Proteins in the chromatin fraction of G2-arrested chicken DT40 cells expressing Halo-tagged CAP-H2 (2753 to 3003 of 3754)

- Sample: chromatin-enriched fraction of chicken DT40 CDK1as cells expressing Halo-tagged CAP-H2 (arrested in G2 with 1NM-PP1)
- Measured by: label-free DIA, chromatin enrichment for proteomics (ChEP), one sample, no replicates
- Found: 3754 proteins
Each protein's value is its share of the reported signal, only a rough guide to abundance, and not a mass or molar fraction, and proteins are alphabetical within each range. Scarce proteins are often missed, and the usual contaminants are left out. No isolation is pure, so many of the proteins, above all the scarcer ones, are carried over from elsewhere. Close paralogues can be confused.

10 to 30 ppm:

| gene name | description |
| --- | --- |
| A0A8V0X2C5 | Neutral alpha-glucosidase AB |
| A0A8V0X4X9 | General transcription factor IIH subunit 4 |
| A0A8V0XPN7 | B30.2/SPRY domain-containing protein |
| A0A8V1A0P8 | Gypsy retrotransposon integrase-like protein 1 |
| A0A8V1A7Z6 | Hypoxia up-regulated protein 1 |
| ACSS2 | Propionate--CoA ligase |
| AFG3L2 | AFG3 like matrix AAA peptidase subunit 2 |
| AIMP1 | Aminoacyl tRNA synthetase complex interacting multifunctional protein 1 |
| AKAP11 | A-kinase anchoring protein 11 |
| AKIRIN2 | Akirin-2 |
| AKR1E2 | Aldo-keto reductase family 1 member B1 |
| AMMECR1 | AMMECR nuclear protein 1 |
| AMOTL2 | Angiomotin like 2 |
| AMPD2 | AMP deaminase |
| ANAPC10 | Anaphase-promoting complex subunit 10 |
| ANKLE2 | Ankyrin repeat and LEM domain containing 2 |
| APTX | Aprataxin |
| ARB2A | Cotranscriptional regulator ARB2A homolog |
| ARFGEF2 | ADP ribosylation factor guanine nucleotide exchange factor 2 |
| ARL6IP4 | ADP-ribosylation factor-like protein 6-interacting protein 4 |
| ARPC1B | Actin related protein 2/3 complex subunit 1B |
| ASMTL | Acetylserotonin O-methyltransferase like |
| ATP13A1 | Endoplasmic reticulum transmembrane helix translocase |
| ATP6V1D | V-type proton ATPase subunit D |
| BABAM2 | BRISC and BRCA1-A complex member 2 |
| BCL6 | B-cell CLL/lymphoma 6 |
| BRCC3 | BRCA1/BRCA2-containing complex subunit 3 |
| C19orf60 | Required for excision 1-B domain containing |
| CARS1 | Cysteine--tRNA ligase, cytoplasmic |
| CBFA2T2 | CBFA2/RUNX1 partner transcriptional co-repressor 2 |
| CCDC61 | Centrosomal protein CCDC61 |
| CCNT2 | Cyclin T2 |
| CDK2AP2 | Cyclin-dependent kinase 2-associated protein |
| CENPL | Centromere protein L |
| CENPR | Centromere protein R |
| CEP135 | Centrosomal protein 135 |
| CEP192 | Centrosomal protein 192 |
| CHEK2 | Checkpoint and tumor suppressor protein 2 |
| CIP2A | Protein CIP2A homolog |
| CLINT1 | Clathrin interactor 1 |
| CLTCL1 | Clathrin heavy chain |
| CLUH | Clustered mitochondria protein homolog |
| COPS7A | COP9 signalosome subunit 7A |
| COPZ1 | COPI coat complex subunit zeta 1 |
| COX4I1 | Cytochrome c oxidase subunit 4 |
| cpsmb7 | Proteasome subunit beta |
| CRAMP1 | Cramped chromatin regulator homolog 1 |
| CTNNA1 | Catenin alpha 1 |
| CUL5 | Cullin-5 |
| CYFIP2 | Cytoplasmic FMR1-interacting protein |
| CYP20A1 | Cytochrome P450 family 20 subfamily A member 1 |
| CZIB | CXXC motif containing zinc binding protein |
| DCAF6 | DDB1 and CUL4 associated factor 6 |
| DCAF8 | DDB1- and CUL4-associated factor 8 |
| DDX11 | DEAD/H-box helicase 11 |
| DNM1L | Dynamin-1-like protein |
| DONSON | DNA replication fork stabilization factor DONSON |
| DTL | Denticleless protein homolog |
| DYM | Dymeclin |
| DYNC1LI1 | Cytoplasmic dynein 1 light intermediate chain 1 |
| ECI2 | Enoyl-CoA delta isomerase 2 |
| EIF2B4 | Translation initiation factor eIF-2B subunit delta |
| EIF4ENIF1 | Eukaryotic translation initiation factor 4E nuclear import factor 1 |
| EMC7 | ER membrane protein complex subunit 7 |
| ENOX2 | Ecto-NOX disulfide-thiol exchanger 2 |
| EPFIP1L | Pre-mRNA polyadenylation factor Fip1 domain-containing protein |
| ERCC6 | ERCC excision repair 6, chromatin remodeling factor |
| ERI3 | ERI1 exoribonuclease family member 3 |
| EVA1CL | SUEL-type lectin domain-containing protein |
| EXOSC8 | Ribosomal RNA-processing protein 43 |
| FAM120B | Family with sequence similarity 120B |
| FAM193B | Family with sequence similarity 193 member B |
| FAM76B | Protein FAM76B |
| FAM96B | Cytosolic iron-sulfur assembly component 2B |
| FECH | Ferrochelatase, mitochondrial |
| FNTB | Protein farnesyltransferase subunit beta |
| FRA10AC1 | FRA10A associated CGG repeat 1 |
| GABPB1 | GA binding protein transcription factor beta subunit 1 |
| GAN | Gigaxonin |
| GBA2 | Non-lysosomal glucosylceramidase |
| GINS3 | DNA replication complex GINS protein PSF3 |
| GLOD4 | Glyoxalase domain containing 4 |
| GLUD2 | Glutamate dehydrogenase 1, mitochondrial |
| GMPPB | GDP-mannose pyrophosphorylase B |
| GMPR2 | GMP reductase |
| GTF2A1 | General transcription facter IIA subunit 1 variant 1 |
| GTPBP10 | GTP-binding protein 10 |
| HARS1 | histidine--tRNA ligase |
| HBB | Hemoglobin subunit beta |
| HINT2 | Adenosine 5'-monophosphoramidase HINT1 |
| HK1 | hexokinase |
| HSD17B12 | 3-ketoacyl-CoA reductase |
| IMPDH2 | Inosine-5'-monophosphate dehydrogenase |
| ING5 | Inhibitor of growth protein |
| INTS6 | Integrator complex subunit 6 |
| IRF2 | Interferon regulatory factor 2 |
| ITPA | Inosine triphosphate pyrophosphatase |
| ITPR1 | Inositol 1,4,5-trisphosphate receptor |
| KATNB1 | Katanin p80 WD40 repeat-containing subunit B1 |
| KCTD5 | BTB domain-containing protein |
| KIF5C | Kinesin-like protein |
| L3HYPDH | trans-L-3-hydroxyproline dehydratase |
| L3MBTL3 | L3MBTL histone methyl-lysine binding protein 3 |
| LACTB2 | Endoribonuclease LACTB2 |
| LARP4B | La ribonucleoprotein 4B |
| LCMT1 | Leucine carboxyl methyltransferase 1 |
| LOC101749352 | Maestro heat like repeat family member 1 |
| LOC101751687 | SHANK associated RH domain interactor |
| LOC107050717 | Calumenin |
| LOC107051449 | Beta-arrestin-1 |
| LOC107056278 | N-acetyltransferase domain-containing protein |
| LOC107057310 | Protein NDRG3 |
| LOC121112980 | Cleavage/polyadenylation specificity factor A subunit C-terminal domain-containing protein |
| LOC424111 | Shugoshin C-terminal domain-containing protein |
| LOC425607 | procollagen galactosyltransferase |
| LOC769000 | Mothers against decapentaplegic homolog |
| LOC776992 | Uridine-cytidine kinase |
| LRIF1 | Ligand dependent nuclear receptor interacting factor 1 |
| LRRC42 | Leucine-rich repeat-containing protein 42 |
| LSP1P1 | Lymphocyte-specific protein 1 pseudo 1 |
| LTA4H | Leukotriene A4 hydrolase |
| MAN2A1 | Alpha-mannosidase |
| MAT1A | S-adenosylmethionine synthase |
| MAT2B | Methionine adenosyltransferase 2 subunit beta |
| MATK | Tyrosine-protein kinase |
| MCM8 | DNA helicase MCM8 |
| MDM1 | Nuclear protein MDM1 |
| MED18 | Mediator of RNA polymerase II transcription subunit 18 |
| MRE11 | Double-strand break repair protein |
| MRM1 | rRNA methyltransferase 1, mitochondrial |
| MRPL39 | Mitochondrial ribosomal protein L39 |
| MSTO1 | Protein misato homolog 1 |
| MTAP | S-methyl-5'-thioadenosine phosphorylase |
| MTPAP | Mitochondrial poly(A) polymerase |
| MUTYH | Adenine DNA glycosylase |
| MYD88 | Myeloid differentiation primary response protein MyD88 |
| MYL6 | Myosin, light chain 6, alkali, smooth muscle and non-muscle |
| NAA50 | N-alpha-acetyltransferase 50 |
| NCKAP1L | NCK associated protein 1 like |
| NDOR1 | NADPH-dependent diflavin oxidoreductase 1 |
| NEMF | Nuclear export mediator factor |
| NR2C2 | Nuclear receptor subfamily 2 group C member 2 |
| NRBP1 | Nuclear receptor binding protein 1 |
| NTPCR | Nucleoside-triphosphatase, cancer-related |
| NUCB2 | Nucleobindin 2 |
| NXT2 | NTF2-related export protein 2 |
| OAT | Ornithine aminotransferase |
| OSBP | Oxysterol-binding protein |
| OXCT1 | Succinyl-CoA:3-ketoacid-coenzyme A transferase |
| PALLD | Palladin, cytoskeletal associated protein |
| PARG | poly(ADP-ribose) glycohydrolase |
| PCYT2 | ethanolamine-phosphate cytidylyltransferase |
| PDE6D | Phosphodiesterase 6D |
| PDHA2 | Pyruvate dehydrogenase E1 component subunit alpha |
| PDHB | Pyruvate dehydrogenase E1 component subunit beta |
| PDXK | Pyridoxal kinase |
| PELO | Protein pelota homolog |
| PGRMC1 | Membrane-associated progesterone receptor component 1 |
| PIAS2 | Protein inhibitor of activated STAT 2 |
| PIAS4 | Protein inhibitor of activated STAT 4 |
| PIGS | Phosphatidylinositol glycan anchor biosynthesis class S |
| PITRM1 | Pitrilysin metalloproteinase 1 |
| PM5 | Prealbumin-like fold domain-containing protein |
| PMS2 | Mismatch repair endonuclease PMS2 |
| POC1A | POC1 centriolar protein homolog A |
| POLR3K | DNA-directed RNA polymerase III subunit RPC10 |
| PPP1R36 | Zinc finger and BTB domain containing 1 |
| PRKAA1 | non-specific serine/threonine protein kinase |
| PRKD1 | Serine/threonine-protein kinase |
| PRKRIP1 | PRKR-interacting protein 1 homolog |
| PRMT3 | Protein arginine methyltransferase 3 |
| PROSER1 | Proline and serine rich 1 |
| PSMB3 | Proteasome subunit beta type-3 |
| PSMG2 | Proteasome assembly chaperone 2 |
| PTEN | Phosphatidylinositol 3,4,5-trisphosphate 3-phosphatase and dual-specificity protein phosphatase PTEN |
| PTMS | Uncharacterized protein |
| QSER1 | Glutamine and serine rich 1 |
| RAB5B | Ras-related protein Rab-5B |
| RAB6A | Ras-related protein Rab-6A |
| RAD23B | UV excision repair protein RAD23 |
| RASA2 | RAS p21 protein activator 2 |
| RASAL1 | RAS protein activator like 1 |
| RBFOX1 | RNA binding protein fox-1 homolog 2 |
| RBX1 | Ring-box 1 |
| RNASEH1 | Ribonuclease H1 |
| RNF25 | Ring finger protein 25 |
| RPEL1 | Ribulose-phosphate 3-epimerase |
| RPIA | ribose-5-phosphate isomerase |
| RPS28 | Small ribosomal subunit protein eS28 |
| RRN3 | RRN3 homolog, RNA polymerase I transcription factor |
| RWDD2A | RWD domain containing 2A |
| SATB1 | DNA-binding protein SATB |
| SCRN3 | Secernin 3 |
| SEPHS1 | Selenide, water dikinase 1 |
| SERF2 | Small EDRK-rich factor 2 |
| SGTA | Small glutamine rich tetratricopeptide repeat containing alpha |
| SGTB | Small glutamine rich tetratricopeptide repeat containing beta |
| SH3GL1 | Endophilin-A2 |
| SIRT2 | NAD-dependent protein deacetylase sirtuin-2 |
| SKIV2L | SKI2 subunit of superkiller complex |
| SLC25A6 | ADP/ATP translocase |
| SLIRP | SRA stem-loop interacting RNA binding protein |
| SNAP29 | Synaptosomal-associated protein 29 |
| SNX32 | Sorting nexin |
| SP2 | Sp2 transcription factor |
| SPAG9 | Sperm associated antigen 9 |
| SRP19 | Signal recognition particle 19 kDa protein |
| SRPK2 | non-specific serine/threonine protein kinase |
| SRPRB | Signal recognition particle receptor subunit beta |
| SRR | L-serine ammonia-lyase |
| STAMBPL1 | STAM binding protein like 1 |
| SUCLG1 | Succinate--CoA ligase |
| SUPT7L | SPT7 like, STAGA complex subunit gamma |
| SZRD1 | SUZ RNA-binding domain-containing |
| TAB1 | TGF-beta activated kinase 1 (MAP3K7) binding protein 1 |
| TACC1 | Transforming acidic coiled-coil-containing protein C-terminal domain-containing protein |
| TADA2A | Transcriptional adapter |
| TAF8 | Transcription initiation factor TFIID subunit 8 |
| TARS | threonine--tRNA ligase |
| TFCP2 | Transcription factor CP2 |
| TFDP3 | Transcription factor |
| THUMPD3 | THUMP domain containing 3 |
| TIGAR | Fructose-2,6-bisphosphatase TIGAR |
| TMUB1 | Transmembrane and ubiquitin-like domain-containing protein 1 |
| TMX2 | Thioredoxin related transmembrane protein 2 |
| TRAIP | TRAF interacting protein |
| TRIM41 | Tripartite motif containing 41 |
| TRMT61A | tRNA (adenine(58)-N(1))-methyltransferase catalytic subunit TRMT61A |
| TTC21B | Tetratricopeptide repeat domain 21B |
| TUBB6 | Tubulin beta chain |
| UBE2A | Ubiquitin conjugating enzyme E2 A |
| UBN1 | Ubinuclein 1 |
| UBR2 | E3 ubiquitin-protein ligase |
| UFC1 | Ubiquitin-fold modifier-conjugating enzyme 1 |
| UFL1 | E3 UFM1-protein ligase 1 |
| USP42 | Ubiquitin specific peptidase 42 |
| USP47 | Ubiquitin carboxyl-terminal hydrolase 47 |
| UVRAG | UV radiation resistance associated |
| VAC14 | Protein VAC14 homolog |
| VAPA | Vesicle-associated membrane protein-associated protein A |
| VTI1B | Vesicle transport through interaction with t-SNAREs 1B |
| WEE1 | Wee1-like protein kinase |
| ZBTB43 | Zinc finger and BTB domain containing 43 |
| ZC3H4 | Zinc finger CCCH-type containing 4 |
| ZCRB1 | Zinc finger CCHC-type and RNA-binding motif-containing protein 1 |
| ZMYM2 | Zinc finger MYM-type containing 2 |
| ZNF507 | Zinc finger protein 507 |
| ZNF518B | Zinc finger protein 518B |
| ZNF592 | Zinc finger protein 592 |
| ZNF646 | C2H2-type domain-containing protein |
| ZPR1 | ZPR1 zinc finger |